**Pde1b Dual specificity calcium/calmodulin-dependent 3',5'-cyclic nucleotide phosphodiesterase 1B, Mus musculus [Q01065]**

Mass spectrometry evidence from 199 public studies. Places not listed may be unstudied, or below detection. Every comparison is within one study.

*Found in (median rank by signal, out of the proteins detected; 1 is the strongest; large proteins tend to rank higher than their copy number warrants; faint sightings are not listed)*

midbrain — #200 of 5100 (1 study)
striatum — #240 of 4700 (11 studies, middle half 190 to 310)
caudate putamen — #190 of 1500 (1 study)
nucleus accumbens — #210 of 1700 (4 studies, 150 to 310)
frontal cortex — #630 of 4200 (3 studies, 510 to 710)
cortex — #580 of 3400 (4 studies, 440 to 800)
forebrain excitatory neurons — #720 of 4700 (1 study)
corpus callosum — #770 of 5100 (2 studies, 530 to 1000)
brain — #840 of 4400 (45 studies, middle half 600 to 1200)
thalamus — #910 of 5200 (2 studies, 710 to 1100)
ventral mesencephalon — #510 of 1500 (1 study)
neural progenitor cells — #440 of 1100 (1 study)
MutuDC cells — #1200 of 6400 (1 study)
prefrontal cortex — #1200 of 5600 (4 studies, 920 to 1300)
medial forebrain bundle — #620 of 1500 (1 study)
cerebral cortex — #1100 of 4500 (15 studies, middle half 850 to 1500)
hypothalamus — #1100 of 3900 (7 studies, 740 to 1400)
inhibitory forebrain neurons — #1100 of 3800 (1 study)
ventral tegmental area — #1000 of 3200 (1 study)
hippocampus — #1300 of 4300 (40 studies, middle half 1000 to 1500)
dentate gyrus granule cell layer — #1200 of 3700 (1 study)
primary neurons — #2100 of 9200 (1 study)
embryonic cerebral cortex — #1800 of 6200 (2 studies, 1600 to 2000)
cultured hippocampal neurons — #1500 of 4400 (1 study)
neocortex — #1700 of 5100 (1 study)
brainstem — #1400 of 3300 (1 study)
dentate gyrus — #1500 of 3800 (2 studies, 1200 to 1800)
spinal cord — #1400 of 3400 (4 studies, 780 to 2100)
retina — #1700 of 4600 (8 studies, middle half 1500 to 2100)
hippocampal neurons — #2200 of 7300 (2 studies, 1400 to 3000)
forebrain — #1800 of 4700 (2 studies, 620 to 3000)
neural retina — #2100 of 6200 (2 studies, 1800 to 2400)
GT1-7 cells — #1600 of 3700 (1 study)
circle of Willis — #1700 of 4000 (1 study)
olfactory bulb — #1700 of 3600 (3 studies, 440 to 2200)
medial prefrontal cortex — #1500 of 2400 (1 study)
NCU10K cells — #1800 of 3600 (1 study)
cortical neurons (Mus musculus with West Nile virus) — #2300 of 4800 (1 study)
cortico-hippocampal neurons — #2100 of 3800 (1 study)
cortical neurons — #2600 of 5200 (6 studies, 1900 to 3800)
visceral adipose tissue — #3500 of 8700 (1 study)
heart — #2800 of 5400 (2 studies, 1900 to 3700)
hippocampal CA pyramidal cell layer — #2300 of 3800 (1 study)
subcutaneous adipose tissue — #3700 of 8700 (1 study)
cerebellum — #3100 of 6300 (6 studies, 1800 to 3500)
NIH-3T3 cells — #2800 of 4300 (1 study)
spleen — #4200 of 8600 (2 studies, 3200 to 5200)
spinal cord stem cell cultures — #3200 of 4900 (1 study)
small intestine — #3900 of 6900 (1 study)
brown adipose tissue — #4300 of 7900 (1 study)
astrocytes — #4100 of 6800 (2 studies, 3400 to 4800)
lung adenocarcinoma cells — #3800 of 5500 (1 study)
stomach — #4600 of 7700 (2 studies, 4400 to 4700)
thoracic aorta — #5000 of 7900 (1 study)
embryo head — #5000 of 7400 (1 study)

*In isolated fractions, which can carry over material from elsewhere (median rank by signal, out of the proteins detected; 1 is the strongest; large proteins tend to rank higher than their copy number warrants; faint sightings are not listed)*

striatum, synaptosomes — #300 of 4300 (2 studies, 230 to 370)
cerebral cortex, cytosol — #420 of 8200 (1 study)
brain and spinal cord, myelin — #380 of 4400 (1 study)
hippocampus, cytosol — #770 of 7800 (1 study)
striatum synaptosomes, synaptosomes — #440 of 2500 (1 study)
cerebral cortex, synaptosomes — #840 of 6400 (2 studies, 580 to 1100)
striatum, synaptic membranes — #650 of 2700 (2 studies, 440 to 850)
brain, extracellular vesicles — #600 of 2100 (3 studies, 90 to 950)
frontal cortex, synaptosomes — #770 of 2800 (1 study)
brain, membranes — #1300 of 4600 (1 study)
hippocampus, synaptosomes — #1400 of 5000 (3 studies, 1300 to 1800)
cerebral cortex, synaptoneurosomes — #1900 of 8600 (1 study)

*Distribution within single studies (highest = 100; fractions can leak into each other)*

brain 100, liver 16, kidney 14
brain 100, liver 15, kidney 14
brain 100, stomach 11, large intestine 7, spleen 6, down to lung 4
dorsal spinal cord 100, sciatic nerve 4, dorsal root ganglion 3
fractions of neural stem cells: cytosol 100, whole 68, nucleus 17
striatum 100, frontal cortex 76, olfactory bulb 74, tectum 54, down to cerebellum 11

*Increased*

brain of C57BL/6J mice; 4 weeks vs 1 week of age: 2.3x (n=9)
cortex of E15.5 mouse embryos; Yamanaka factor induction (i4F-NES) vs control: 1.5x (n=4)
kidney of C57BL/6J mice; 4 weeks vs 1 week of age: 1.6x (n=10)
lung tissue of mice; bleomycin-induced fibrosis at day 28 vs healthy day 0: 1.8x (n=4)
oocytes isolated from mouse ovaries; postnatal day 5 vs day 2: quantified only in P5 (n=6)
oocytes isolated from mouse ovaries; postnatal day 10 vs day 5: 2.4x (n=6)
oocytes isolated from mouse ovaries; postnatal day 15 vs day 10: 1.6x (n=6)
spleen of C57BL/6J mice; 4 weeks vs 1 week of age: 2.7x (n=10)

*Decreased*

decellularized extracellular matrix of colon from mice; DSS colitis day 38 vs healthy: 2.1x (n=5)
decellularized extracellular matrix of colon from mice; DSS colitis day 80 vs healthy: 1.6x (n=5)
right ventricle of mice; Pkp2 conditional knockout vs control: 1.9x (n=5)
sciatic nerve of 4-week-old male mice; spared nerve injury vs sham surgery, 14 days after: 1.6x (n=6)
striatum of mice; R6/2 vs non-carrier, both with astrocyte-targeted ZFP: 3.2x (n=3)

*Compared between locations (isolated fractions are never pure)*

Mus musculus; isolated brain endothelial cells vs full brain tissue: 360x lower (n=4)
Mus musculus; cerebellum vs frontal cortex: 5.9x lower (n=8)
Mus musculus; cTECs vs mTECs: 2.2x lower (n=3)
Mus musculus; dentate gyrus granule cells vs CA pyramidal cells: 3.2x higher (n=2)
Mus musculus; dorsal spinal cord vs dorsal root ganglia: 36x higher (n=6)
Mus musculus; kidney vs brain: 7.2x lower (n=2)
Mus musculus; liver vs brain: 6.3x lower (n=2)
Mus musculus; liver vs brain: 6.8x lower (n=2)
mouse neural stem cells; nucleus vs whole cell input: 4x lower (n=4)
mouse neural stem cells; nucleus vs cytosol: 5.9x lower (n=4)
Mus musculus; pDC vs cDC1: quantified only in cDC1 (n=4)

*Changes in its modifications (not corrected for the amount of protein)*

S18 phosphorylation (Q01065): cultured hippocampal neurons from mouse embryos (DIV21); high KCl (56 mM, 5 min) vs low KCl (5.6 mM, 5 min): 1.5x lower (n=4)
S18 phosphorylation (Q01065): hippocampus of adult male C57BL/6N mice; pilocarpine-induced status epilepticus vs mock treatment, both 4 h after, diazepam given to both: 1.6x higher (n=4)
S465 phosphorylation (Q01065): cultured hippocampal neurons from mouse embryos (DIV21); high KCl (56 mM, 5 min) vs low KCl (5.6 mM, 5 min): 1.5x higher (n=4)
S7 phosphorylation (Q01065): hippocampus of adult male C57BL/6N mice; pilocarpine-induced status epilepticus vs mock treatment, both 4 h after, diazepam given to both: 1.4x higher (n=4)